# far-6 Fatty Acid/Retinol binding protein, Caenorhabditis elegans

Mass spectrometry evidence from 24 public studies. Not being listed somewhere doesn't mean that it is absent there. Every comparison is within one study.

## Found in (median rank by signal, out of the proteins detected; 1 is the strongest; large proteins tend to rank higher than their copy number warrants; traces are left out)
adult worm — rank 71 of 1900 (1 study)
whole organism — rank 430 of 3800 (7 studies, 270 to 960)
gonad — rank 640 of 2500 (1 study)
young adult — rank 910 of 4900 (3 studies, 520 to 3100)
intestine — rank 730 of 2100 (1 study)
whole body — rank 700 of 1800 (7 studies, 210 to 1100)
whole animal — rank 1300 of 5000 (3 studies, 500 to 2500)
dauer larva — rank 1500 of 3100 (1 study)
embryo — rank 1300 of 1900 (1 study)
larva — rank 1700 of 3300 (1 study)

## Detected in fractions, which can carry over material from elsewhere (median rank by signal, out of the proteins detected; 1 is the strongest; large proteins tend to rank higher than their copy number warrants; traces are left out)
whole-animal lysate, soluble fraction — rank 610 of 4000 (1 study)

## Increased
adult day 10 vs adult day 1, in single whole adult Caenorhabditis elegans worms: 36× (n=10)
adult day 5 vs adult day 1, in single whole adult Caenorhabditis elegans worms: 22× (n=11)
day 5 vs day 1 of adulthood, wild type, in whole adult C. elegans worms: 2× (n=4)
day 15 vs day 1 of adulthood, wild type, in whole adult C. elegans worms: 3.9× (n=4)
adult day 12 vs adult day 2, both control RNAi, in whole adult Caenorhabditis elegans worms fed E. coli HT115: 3.5× (n=5)

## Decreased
mobility class C vs mobility class A, in single whole aged Caenorhabditis elegans worms: 4.3× (n=10)
mobility class C vs mobility class B, in single whole aged Caenorhabditis elegans worms: 3.3× (n=10)
daf-2(e1370) vs wild type, both at day 15 of adulthood, in whole adult C. elegans worms: 5.8× (n=4)
rpn-6 RNAi vs empty vector RNAi, in whole day 5 adult Caenorhabditis elegans worms: 1.9× (n=3)